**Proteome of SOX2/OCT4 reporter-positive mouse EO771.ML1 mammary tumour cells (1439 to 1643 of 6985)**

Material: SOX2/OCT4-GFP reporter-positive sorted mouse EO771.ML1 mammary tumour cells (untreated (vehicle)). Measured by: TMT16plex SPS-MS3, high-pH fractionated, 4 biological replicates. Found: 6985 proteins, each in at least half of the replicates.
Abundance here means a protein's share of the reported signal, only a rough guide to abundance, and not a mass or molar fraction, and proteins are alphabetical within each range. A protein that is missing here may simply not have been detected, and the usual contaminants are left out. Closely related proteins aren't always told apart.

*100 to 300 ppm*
- Abl interactor 1 (Abi1)
- Medium-chain specific acyl-CoA dehydrogenase, mitochondrial (Acadm)
- Fatty acid CoA ligase Acsl3 (Acsl3)
- Adenylate kinase 2, mitochondrial (Ak2)
- A-kinase anchor protein 1, mitochondrial (Akap1)
- A kinase (PRKA) anchor protein 11 (Akap11)
- Anaphase-promoting complex subunit 1 (Anapc1)
- AP complex subunit beta (Ap1b1)
- AP-3 complex subunit mu-1 (Ap3m1)
- Acylamino-acid-releasing enzyme (Apeh)
- DNA-(apurinic or apyrimidinic site) lyase (Apex1)
- MICOS complex subunit Mic27 (Apool)
- ADP-ribosylation factor GTPase-activating protein 2 (Arfgap2)
- Rho GTPase-activating protein 17 (Arhgap17)
- ARHGAP18 (ARHGAP18)
- Rho GTPase-activating protein 45 (Arhgap45)
- Rho guanine nucleotide exchange factor (GEF7), isoform CRA_a (Arhgef7)
- AT-rich interactive domain-containing protein 2 (Arid2)
- SH3 domain-containing protein (Bcar1)
- Ribosome biogenesis protein BOP1 (Bop1)
- TBP-associated factor 170 (Btaf1)
- Uncharacterized protein (Bub1b)
- Mitochondrial potassium channel (Ccdc51)
- Pre-mRNA-processing factor 17 (Cdc40)
- Cyclin-dependent kinase 12 (Cdk12)
- Cysteine and histidine-rich domain-containing protein 1 (Chordc1)
- Clathrin interactor 1 (Clint1)
- ClpB caseinolytic peptidase B homolog (E. coli), isoform CRA_c (Clpb)
- Clusterin (Clu)
- Conserved oligomeric Golgi complex subunit 3 (Cog3)
- CREB-binding protein (Crebbp)
- Protein kinase domain-containing protein (Csnk1a1)
- Cystatin-B (Cstb)
- Ctr9 protein (Ctr9)
- Uncharacterized protein (Ctsl)
- CTTNBP2 N-terminal-like protein (Cttnbp2nl)
- Cytochrome c, somatic (Cycs)
- CYFIP-related Rac1 interactor B (Cyrib)
- mRNA-decapping enzyme 1A (Dcp1a)
- Discoidin domain-containing receptor 2 (Ddr2)
- ATP-dependent RNA helicase DDX51 (Ddx51)
- DENN domain-containing protein 2A (Dennd2a)
- Diaphanous homolog 3 (Drosophila) (Diap3)
- PUA domain-containing protein (Dkc1)
- Dihydrolipoyllysine-residue succinyltransferase component of 2-oxoglutarate dehydrogenase complex, mitochondrial (Dlst)
- DnaJ homolog subfamily B member 1 (Dnajb1)
- DnaJ homolog subfamily B member 11 (Dnajb11)
- Cytoplasmic dynein 1 intermediate chain 2 (Dync1i2)
- Probable rRNA-processing protein EBP2 (Ebna1bp2)
- Polycomb protein EED (Eed)
- Eukaryotic translation initiation factor 2B, subunit 1 (Alpha) (Eif2b1)
- Translation initiation factor eIF2B subunit delta (Eif2b4)
- Eukaryotic translation initiation factor 4 gamma 3 (Eif4g3)
- Eukaryotic translation initiation factor 6 (Eif6)
- ER membrane protein complex subunit 1 (Emc1)
- E1A-binding protein p400 (Ep400)
- Enhancer of rudimentary homolog (Erh)
- Erlin-2 (Erlin2)
- ERO1-like protein alpha (Ero1a)
- Exocyst complex component 8 (Exoc8)
- Exosome complex component RRP45 (Exosc9)
- Protein FAM114A2 (Fam114a2)
- Four and a half LIM domains 2, isoform CRA_a (Fhl2)
- RIKEN cDNA E430034L04, isoform CRA_b (G3bp2)
- Polypeptide N-acetylgalactosaminyltransferase 1 (Galnt1)
- Glutamine amidotransferase-like class 1 domain-containing protein 3, mitochondrial (Gatd3)
- Rab GDP dissociation inhibitor alpha (Gdi1)
- Glutamine--fructose-6-phosphate aminotransferase [isomerizing] 1 (Gfpt1)
- mRNA export factor GLE1 (Gle1)
- Guanine nucleotide-binding protein subunit alpha-13 (Gna13)
- Guanine nucleotide-binding protein G(s) subunit alpha isoforms short (Gnas)
- Dihydroxyacetone phosphate acyltransferase (Gnpat)
- G patch domain-containing protein 4 (Gpatch4)
- General transcription factor IIE subunit 1 (Gtf2e1)
- General transcription factor IIIC, polypeptide 4 (Gtf3c4)
- Glycogen [starch] synthase, muscle (Gys1)
- Hydroxyacyl-coenzyme A dehydrogenase, mitochondrial (Hadh)
- HEAT repeat-containing protein 5B (Heatr5b)
- E3 ubiquitin-protein ligase HERC2 (Herc2)
- Probable E3 ubiquitin-protein ligase HERC4 (Herc4)
- Helicase-like transcription factor (Hltf)
- Heterogeneous nuclear ribonucleoprotein D-like (Hnrnpdl)
- Protein Hook homolog 3 (Hook3)
- Isopentenyl-diphosphate Delta-isomerase 1 (Idi1)
- Inositol-1-monophosphatase (Impa1)
- E3 ubiquitin-protein ligase Itchy (Itch)
- Tyrosine-protein kinase (Jak1)
- Lysine-specific demethylase 5C (Kdm5c)
- Importin subunit alpha-5 (Kpna1)
- Neural cell adhesion molecule L1 (L1cam)
- La-related protein 4 (Larp4)
- Ribosomal biogenesis protein LAS1L (Las1l)
- Inner nuclear membrane protein Man1 (Lemd3)
- Galectin (Lgals3)
- DNA ligase (Lig3)
- Lamin-B2 (Lmnb2)
- Lipopolysaccharide-responsive and beige-like anchor protein (Lrba)
- Lanosterol synthase (Lss)
- Mitotic spindle assembly checkpoint protein MAD1 (Mad1l1)
- MAD2 mitotic arrest deficient-like 1 (Yeast) (Mad2l1)
- Muscleblind-like protein 1 (Mbnl1)
- Methylcrotonoyl-CoA carboxylase beta chain, mitochondrial (Mccc2)
- Mediator of RNA polymerase II transcription subunit 14 (Med14)
- Mediator of RNA polymerase II transcription subunit 23 (Med23)
- Mediator of RNA polymerase II transcription subunit 24 (Med24)
- Methionine aminopeptidase 1 (Metap1)
- MMS19 nucleotide excision repair protein homolog (Mms19)
- 55 kDa erythrocyte membrane protein (Mpp1)
- Methylthioribose-1-phosphate isomerase (Mri1)
- Large ribosomal subunit protein bL12m (Mrpl12)
- Metallothionein-2 (Mt2)
- NEDD8-activating enzyme E1 regulatory subunit (Nae1)
- SH2/SH3 adapter protein Nck1 (Nck1)
- Notchless protein homolog 1 (Nle1)
- Nucleolar protein 11 (Nol11)
- Nucleobindin 1, isoform CRA_b (Nucb1)
- Osteoclast-stimulating factor 1 (Ostf1)
- OTU domain-containing protein 4 (Otud4)
- OTU domain-containing protein 7B (Otud7b)
- PEST proteolytic signal-containing nuclear protein (Pcnp)
- Protein disulfide-isomerase A5 (Pdia5)
- PDZ and LIM domain protein 1 (Pdlim1)
- PDZ and LIM domain protein 2 (Pdlim2)
- MCG7941, isoform CRA_f (Pebp1)
- Peroxisomal membrane protein PEX14 (Pex14)
- Prefoldin 1 (Pfdn1)
- Glycerol-3-phosphate phosphatase (Pgp)
- Phosphatidylinositol transfer protein alpha isoform (Pitpna)
- Phosphomannomutase (Pmm2)
- DNA polymerase alpha subunit B (Pola2)
- Protein phosphatase 1 regulatory subunit 21 (Ppp1r21)
- Serine/threonine-protein phosphatase 2A 65 kDa regulatory subunit A beta isoform (Ppp2r1b)
- Protein phosphatase 3 catalytic subunit alpha (Ppp3ca)
- Serine/threonine-protein phosphatase 4 regulatory subunit 2 (Ppp4r2)
- Peptidylprolyl isomerase domain and WD repeat-containing protein 1 (Ppwd1)
- Protein kinase, cAMP dependent regulatory, type II alpha (Prkar2a)
- U4/U6 small nuclear ribonucleoprotein Prp31 (Prpf31)
- Proteasome subunit beta type-2 (Psmb2)
- 26S proteasome non-ATPase regulatory subunit 14 (Psmd14)
- 26S proteasome non-ATPase regulatory subunit 6 (Psmd6)
- tRNA pseudouridine synthase Pus10 (Pus10)
- Ras-related protein Ral-A (Rala)
- RNA-binding protein 10 (Rbm10)
- RNA-binding protein 26 (Rbm26)
- RNA-binding protein 27 (Rbm27)
- Uncharacterized protein (Rbm39)
- Uncharacterized protein (Rcn2)
- E3 ubiquitin-protein ligase BRE1B (Rnf40)
- Large ribosomal subunit protein eL33 (Rpl35a)
- Small ribosomal subunit protein uS15 (Rps13)
- 40S ribosomal protein S25 (Rps25)
- Ribosomal RNA processing protein 1 homolog B (Rrp1b)
- Uncharacterized protein (Rtca)
- Uncharacterized protein (Sar1b)
- Protein sel-1 homolog 1 (Sel1l)
- Actin-histidine N-methyltransferase (Setd3)
- SHC SH2 domain-binding protein 1 (Shcbp1)
- Serine hydroxymethyltransferase (Shmt1)
- Sodium/myo-inositol cotransporter (Slc5a3)
- Pre-mRNA-splicing factor SLU7 (Slu7)
- Gamma-synuclein (Sncg)
- Small nuclear ribonucleoprotein Sm D3 (Snrpd3)
- SNW domain-containing protein 1 (Snw1)
- Sorting nexin-2 (Snx2)
- Msx2-interacting protein (Spen)
- Splicing regulatory glutamine/lysine-rich protein 1 (Srek1)
- Signal recognition particle receptor subunit beta (Srprb)
- Cohesin subunit SA-1 (Stag1)
- Uncharacterized protein (Stau1)
- Uncharacterized protein (Stt3a)
- ATP-dependent RNA helicase SUPV3L1, mitochondrial (Supv3l1)
- Nesprin-1 (Syne1)
- Transforming acidic coiled-coil containing protein 3a (Tacc3)
- Tanc1 protein (Tanc1)
- Antigen peptide transporter 1 (Tap1)
- TBC1 domain family member 1 (Tbc1d1)
- Tubulin-specific chaperone D (Tbcd)
- F-box-like/WD repeat-containing protein TBL1XR1 (Tbl1xr1)
- Transcription elongation regulator 1 (Tcerg1)
- TFG protein (Tfg)
- Tuftelin-interacting protein 11 (Tfip11)
- Transmembrane 9 superfamily member 3 (Tm9sf3)
- Lamina-associated polypeptide 2, isoforms alpha/zeta (Tmpo)
- Torsin-1A-interacting protein 1 (Tor1aip1)
- Trim25 protein (Trim25)
- E3 ubiquitin-protein ligase TRIM33 (Trim33)
- Triple functional domain protein (Trio)
- tRNA (uracil-5-)-methyltransferase homolog A (Trmt2a)
- tRNA (adenine(58)-N(1))-methyltransferase non-catalytic subunit TRM6 (Trmt6)
- Thymidylate synthase (Tyms)
- Huntingtin interacting protein 2, isoform CRA_e (Ube2k)
- Regulator of nonsense transcripts 2 (Upf2)
- Cytochrome b-c1 complex subunit 1, mitochondrial (Uqcrc1)
- Cytochrome b-c1 complex subunit 2, mitochondrial (Uqcrc2)
- Ubiquitin carboxyl-terminal hydrolase 39 (Usp39)
- U3 small nucleolar RNA-associated protein 18 homolog (Utp18)
- Vesicle-associated membrane protein-associated protein A (Vapa)
- Protein virilizer homolog (Virma)
- WD repeat-containing protein 26 (Wdr26)
- WD repeat-containing protein 48 (Wdr48)
- WD repeat-containing protein 62 (Wdr62)
- MCG19514, isoform CRA_a (Wdr82)
- ATP-dependent zinc metalloprotease YME1L1 (Yme1l1)
- Zinc finger CCCH domain-containing protein 14 (Zc3h14)
- Cytoplasmic 60S subunit biogenesis factor ZNF622 (Znf622)